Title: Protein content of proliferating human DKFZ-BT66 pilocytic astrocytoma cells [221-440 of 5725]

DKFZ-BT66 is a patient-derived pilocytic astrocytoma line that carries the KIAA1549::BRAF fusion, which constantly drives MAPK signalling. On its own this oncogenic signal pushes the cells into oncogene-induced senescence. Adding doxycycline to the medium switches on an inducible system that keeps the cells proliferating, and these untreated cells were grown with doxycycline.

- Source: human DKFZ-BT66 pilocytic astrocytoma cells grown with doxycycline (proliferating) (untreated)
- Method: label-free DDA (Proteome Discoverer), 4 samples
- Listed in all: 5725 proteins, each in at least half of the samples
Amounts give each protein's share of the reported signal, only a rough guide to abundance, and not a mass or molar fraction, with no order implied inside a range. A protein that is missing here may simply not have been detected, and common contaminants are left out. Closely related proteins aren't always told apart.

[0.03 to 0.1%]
- Apoptotic chromatin condensation inducer in the nucleus (ACIN1) [Q9UKV3]
- Cytosolic acyl coenzyme A thioester hydrolase (ACOT7) [O00154]
- Actin, cytoplasmic 2 (ACTG1) [P63261]
- Actin-related protein 3 (ACTR3) [P61158]
- Alpha-adducin (ADD1) [P35611]
- Adenosylhomocysteinase (AHCY) [P23526]
- Aldo-keto reductase family 1 member B1 (AKR1B1) [P15121]
- Acidic leucine-rich nuclear phosphoprotein 32 family member B (ANP32B) [Q92688]
- AP-2 complex subunit beta (AP2B1) [P63010]
- DNA repair nuclease/redox regulator APEX1 (APEX1) [P27695]
- Adipocyte plasma membrane-associated protein (APMAP) [Q9HDC9]
- ATP synthase peripheral stalk subunit OSCP, mitochondrial (ATP5PO) [P48047]
- Transcriptional regulator ATRX (ATRX) [P46100]
- Complement component 1 Q subcomponent-binding protein, mitochondrial (C1QBP) [Q07021]
- Calmodulin-3 (CALM3) [P0DP25]
- Cullin-associated NEDD8-dissociated protein 1 (CAND1) [Q86VP6]
- Adenylyl cyclase-associated protein 1 (CAP1) [Q01518]
- Caveolin-1 (CAV1) [Q03135]
- T-complex protein 1 subunit zeta (CCT6A) [P40227]
- Chloride intracellular channel protein 4 (CLIC4) [Q9Y696]
- Collagen alpha-2(VI) chain (COL6A2) [P12110]
- Coatomer subunit beta (COPB1) [P53618]
- Coatomer subunit beta' (COPB2) [P35606]
- Coatomer subunit gamma-1 (COPG1) [Q9Y678]
- Cytochrome c oxidase subunit 4 isoform 1, mitochondrial (COX4I1) [P13073]
- Cytochrome c oxidase subunit 5B, mitochondrial (COX5B) [P10606]
- Exportin-2 (CSE1L) [P55060]
- NADH-cytochrome b5 reductase 3 (CYB5R3) [P00387]
- Cytochrome c (CYCS) [P99999]
- Aspartate--tRNA ligase, cytoplasmic (DARS1) [P14868]
- Drebrin (DBN1) [Q16643]
- DNA damage-binding protein 1 (DDB1) [Q16531]
- ATP-dependent RNA helicase DDX1 (DDX1) [Q92499]
- ATP-dependent RNA helicase DDX3X (DDX3X) [O00571]
- Probable ATP-dependent RNA helicase DDX5 (DDX5) [P17844]
- ATP-dependent RNA helicase DHX15 (DHX15) [O43143]
- Diablo IAP-binding mitochondrial protein (DIABLO) [Q9NR28]
- Dihydropyrimidinase-related protein 2 (DPYSL2) [Q16555]
- Dihydropyrimidinase-related protein 3 (DPYSL3) [Q14195]
- Enoyl-CoA hydratase, mitochondrial (ECHS1) [P30084]
- Elongation factor 1-beta (EEF1B2) [P24534]
- 116 kDa U5 small nuclear ribonucleoprotein component (EFTUD2) [Q15029]
- Eukaryotic translation initiation factor 2 subunit 3 (EIF2S3) [P41091]
- Eukaryotic translation initiation factor 3 subunit D (EIF3D) [O15371]
- Eukaryotic translation initiation factor 5A-1 (EIF5A) [P63241]
- (Bos taurus) 55 kDa protein (ENSEMBL:ENSBTAP00000018574)
- Bifunctional glutamate/proline--tRNA ligase (EPRS1) [P07814]
- Endoplasmic reticulum aminopeptidase 1 (ERAP1) [Q9NZ08]
- Endoplasmic reticulum resident protein 29 (ERP29) [P30040]
- Endoplasmic reticulum resident protein 44 (ERP44) [Q9BS26]
- Ezrin (EZR) [P15311]
- Protein FAM83D (FAM83D) [Q9H4H8]
- Fumarate hydratase, mitochondrial (FH) [P07954]
- Peptidyl-prolyl cis-trans isomerase FKBP10 (FKBP10) [Q96AY3]
- Flotillin-1 (FLOT1) [O75955]
- Far upstream element-binding protein 1 (FUBP1) [Q96AE4]
- RNA-binding protein FUS (FUS) [P35637]
- Ras GTPase-activating protein-binding protein 1 (G3BP1) [Q13283]
- Glucose-6-phosphate 1-dehydrogenase (G6PD) [P11413]
- Glycine--tRNA ligase (GARS1) [P41250]
- Rab GDP dissociation inhibitor beta (GDI2) [P50395]
- PDZ domain-containing protein GIPC1 (GIPC1) [O14908]
- Beta-galactosidase (GLB1) [P16278]
- GMP synthase [glutamine-hydrolyzing] (GMPS) [P49915]
- Guanine nucleotide-binding protein G(i) subunit alpha-2 (GNAI2) [P04899]
- Guanine nucleotide-binding protein G(I)/G(S)/G(T) subunit beta-1 (GNB1) [P62873]
- Glycerol-3-phosphate dehydrogenase, mitochondrial (GPD2) [P43304]
- Glucose-6-phosphate isomerase (GPI) [P06744]
- Gelsolin (GSN) [P06396]
- Glutathione S-transferase P (GSTP1) [P09211]
- General transcription factor II-I (GTF2I) [P78347]
- Histone H1.4 (H1-4) [P10412]
- Trifunctional enzyme subunit beta, mitochondrial (HADHB) [P55084]
- Beta-hexosaminidase subunit beta (HEXB) [P07686]
- HLA class I histocompatibility antigen, B alpha chain (HLA-B) [P01889]
- High mobility group protein B1 (HMGB1) [P09429]
- Heterogeneous nuclear ribonucleoprotein F (HNRNPF) [P52597]
- Heterogeneous nuclear ribonucleoprotein H (HNRNPH1) [P31943]
- Peroxisomal multifunctional enzyme type 2 (HSD17B4) [P51659]
- Heat shock 70 kDa protein 4 (HSPA4) [P34932]
- Heat shock protein beta-1 (HSPB1) [P04792]
- Basement membrane-specific heparan sulfate proteoglycan core protein (HSPG2) [P98160]
- Serine protease HTRA1 (HTRA1) [Q92743]
- Isoleucine--tRNA ligase, cytoplasmic (IARS1) [P41252]
- Intercellular adhesion molecule 1 (ICAM1) [P05362]
- Isocitrate dehydrogenase [NAD] subunit alpha, mitochondrial (IDH3A) [P50213]
- Insulin-like growth factor 2 mRNA-binding protein 2 (IGF2BP2) [Q9Y6M1]
- Cation-independent mannose-6-phosphate receptor (IGF2R) [P11717]
- Interleukin enhancer-binding factor 2 (ILF2) [Q12905]
- MICOS complex subunit MIC60 (IMMT) [Q16891]
- Inosine-5'-monophosphate dehydrogenase 2 (IMPDH2) [P12268]
- Importin subunit beta-1 (KPNB1) [Q14974]
- Kinectin (KTN1) [Q86UP2]
- Leucine--tRNA ligase, cytoplasmic (LARS1) [Q9P2J5]
- Galectin-3-binding protein (LGALS3BP) [Q08380]
- Protein ERGIC-53 (LMAN1) [P49257]
- Vesicular integral-membrane protein VIP36 (LMAN2) [Q12907]
- Core histone macro-H2A.1 (MACROH2A1) [O75367]
- Mesencephalic astrocyte-derived neurotrophic factor (MANF) [P55145]
- Microtubule-associated protein 1B (MAP1B) [P46821]
- Methionine--tRNA ligase, cytoplasmic (MARS1) [P56192]
- DNA replication licensing factor MCM3 (MCM3) [P25205]
- DNA replication licensing factor MCM6 (MCM6) [Q14566]
- DNA replication licensing factor MCM7 (MCM7) [P33993]
- C-1-tetrahydrofolate synthase, cytoplasmic (MTHFD1) [P11586]
- Myosin-10 (MYH10) [P35580]
- Unconventional myosin-Ib (MYO1B) [O43795]
- Unconventional myosin-Ic (MYO1C) [O00159]
- Nuclear autoantigenic sperm protein (NASP) [P49321]
- Nestin (NES) [P48681]
- Nicotinamide N-methyltransferase (NNMT) [P40261]
- NAD(P) transhydrogenase, mitochondrial (NNT) [Q13423]
- Nucleobindin-1 (NUCB1) [Q02818]
- Parkinson disease protein 7 (PARK7) [Q99497]
- Poly [ADP-ribose] polymerase 1 (PARP1) [P09874]
- Poly(rC)-binding protein 2 (PCBP2) [Q15366]
- Proliferating cell nuclear antigen (PCNA) [P12004]
- Prohibitin 1 (PHB1) [P35232]
- Pleckstrin homology domain-containing family G member 5 (PLEKHG5) [O94827]
- Procollagen-lysine,2-oxoglutarate 5-dioxygenase 1 (PLOD1) [Q02809]
- Multifunctional procollagen lysine hydroxylase and glycosyltransferase LH3 (PLOD3) [O60568]
- Plexin-B2 (PLXNB2) [O15031]
- Peptidyl-prolyl cis-trans isomerase F, mitochondrial (PPIF) [P30405]
- Serine/threonine-protein phosphatase PP1-alpha catalytic subunit (PPP1CA) [P62136]
- Serine/threonine-protein phosphatase 2A 65 kDa regulatory subunit A alpha isoform (PPP2R1A) [P30153]
- Peroxiredoxin-2 (PRDX2) [P32119]
- Peroxiredoxin-5, mitochondrial (PRDX5) [P30044]
- Protein arginine N-methyltransferase 1 (PRMT1) [Q99873]
- Pre-mRNA-processing factor 19 (PRPF19) [Q9UMS4]
- Ribose-phosphate pyrophosphokinase 2 (PRPS2) [P11908]
- Proteasome subunit alpha type-4 (PSMA4) [P25789]
- 26S proteasome regulatory subunit 7 (PSMC2) [P35998]
- 26S proteasome regulatory subunit 8 (PSMC5) [P62195]
- Proteasome activator complex subunit 1 (PSME1) [Q06323]
- Prostaglandin G/H synthase 2 (PTGS2) [P35354]
- Prothymosin alpha (PTMA) [P06454]
- Glycogen phosphorylase, brain form (PYGB) [P11216]
- Glycogen phosphorylase, liver form (PYGL) [P06737]
- Glutamine--tRNA ligase (QARS1) [P47897]
- Ras-related protein Rab-11B (RAB11B) [Q15907]
- Ras-related protein Rab-7a (RAB7A) [P51149]
- UV excision repair protein RAD23 homolog B (RAD23B) [P54727]
- E3 SUMO-protein ligase RanBP2 (RANBP2) [P49792]
- RNA-binding motif protein, X chromosome (RBMX) [P38159]
- ATP-dependent DNA helicase Q1 (RECQL) [P46063]
- Transforming protein RhoA (RHOA) [P61586]
- Large ribosomal subunit protein uL16 (RPL10) [P27635]
- Large ribosomal subunit protein uL5 (RPL11) [P62913]
- Large ribosomal subunit protein uL11 (RPL12) [P30050]
- Large ribosomal subunit protein uL22 (RPL17) [P18621]
- Large ribosomal subunit protein eL18 (RPL18) [Q07020]
- Large ribosomal subunit protein uL23 (RPL23A) [P62750]
- Large ribosomal subunit protein uL3 (RPL3) [P39023]
- Large ribosomal subunit protein uL18 (RPL5) [P46777]
- Large ribosomal subunit protein eL6 (RPL6) [Q02878]
- Large ribosomal subunit protein uL30 (RPL7) [P18124]
- Large ribosomal subunit protein eL8 (RPL7A) [P62424]
- Large ribosomal subunit protein P2 (RPLP2) [P05387]
- Dolichyl-diphosphooligosaccharide--protein glycosyltransferase subunit 2 (RPN2) [P04844]
- Small ribosomal subunit protein uS17 (RPS11) [P62280]
- Small ribosomal subunit protein eS12 (RPS12) [P25398]
- Small ribosomal subunit protein uS11 (RPS14) [P62263]
- Small ribosomal subunit protein uS8 (RPS15A) [P62244]
- Small ribosomal subunit protein uS9 (RPS16) [P62249]
- Small ribosomal subunit protein uS13 (RPS18) [P62269]
- Small ribosomal subunit protein uS5 (RPS2) [P15880]
- Small ribosomal subunit protein uS10 (RPS20) [P60866]
- Small ribosomal subunit protein eS25 (RPS25) [P62851]
- Small ribosomal subunit protein eS1 (RPS3A) [P61247]
- Small ribosomal subunit protein eS4, X isoform (RPS4X) [P62701]
- Small ribosomal subunit protein uS7 (RPS5) [P46782]
- Small ribosomal subunit protein eS7 (RPS7) [P62081]
- Small ribosomal subunit protein eS8 (RPS8) [P62241]
- Reticulon-4 (RTN4) [Q9NQC3]
- Protein S100-A10 (S100A10) [P60903]
- Protein S100-A11 (S100A11) [P31949]
- Protein transport protein Sec23A (SEC23A) [Q15436]
- Protein transport protein Sec31A (SEC31A) [O94979]
- Septin-11 (SEPTIN11) [Q9NVA2]
- Protein SET (SET) [Q01105]
- Splicing factor 3B subunit 1 (SF3B1) [O75533]
- Splicing factor 3B subunit 2 (SF3B2) [Q13435]
- Splicing factor 3B subunit 3 (SF3B3) [Q15393]
- Sideroflexin-1 (SFXN1) [Q9H9B4]
- Sideroflexin-3 (SFXN3) [Q9BWM7]
- Serine hydroxymethyltransferase, mitochondrial (SHMT2) [P34897]
- SWI/SNF-related matrix-associated actin-dependent regulator of chromatin subfamily A member 5 (SMARCA5) [O60264]
- U5 small nuclear ribonucleoprotein 200 kDa helicase (SNRNP200) [O75643]
- Serine/arginine-rich splicing factor 1 (SRSF1) [Q07955]
- Serine/arginine-rich splicing factor 2 (SRSF2) [Q01130]
- Lupus La protein (SSB) [P05455]
- FACT complex subunit SSRP1 (SSRP1) [Q08945]
- Stomatin-like protein 2, mitochondrial (STOML2) [Q9UJZ1]
- Activated RNA polymerase II transcriptional coactivator p15 (SUB1) [P53999]
- FACT complex subunit SPT16 (SUPT16H) [Q9Y5B9]
- Supervillin (SVIL) [O95425]
- Transaldolase (TALDO1) [P37837]
- T-complex protein 1 subunit alpha (TCP1) [P17987]
- Tissue factor pathway inhibitor 2 (TFPI2) [P48307]
- Transferrin receptor protein 1 (TFRC) [P02786]
- Protein-glutamine gamma-glutamyltransferase 2 (TGM2) [P21980]
- Lamina-associated polypeptide 2, isoform alpha (TMPO) [P42166]
- TP53-binding protein 1 (TP53BP1) [Q12888]
- Tropomyosin alpha-3 chain (TPM3) [P06753]
- Nucleoprotein TPR (TPR) [P12270]
- Tubulin alpha-4A chain (TUBA4A) [P68366]
- Tubulin beta-2A chain (TUBB2A) [Q13885]
- Tubulin beta-6 chain (TUBB6) [Q9BUF5]
- Ubiquitin-conjugating enzyme E2 N (UBE2N) [P61088]
- Ubiquitin conjugation factor E4 A (UBE4A) [Q14139]
- UDP-glucose 6-dehydrogenase (UGDH) [O60701]
- UDP-glucose:glycoprotein glucosyltransferase 1 (UGGT1) [Q9NYU2]
- Valine--tRNA ligase (VARS1) [P26640]
- Non-selective voltage-gated ion channel VDAC3 (VDAC3) [Q9Y277]
- Vacuolar protein sorting-associated protein 35 (VPS35) [Q96QK1]
- Tryptophan--tRNA ligase, cytoplasmic (WARS1) [P23381]
- Y-box-binding protein 1 (YBX1) [P67809]
- Tyrosine-protein kinase Yes (YES1) [P07947]
- 14-3-3 protein beta/alpha (YWHAB) [P31946]
- 14-3-3 protein theta (YWHAQ) [P27348]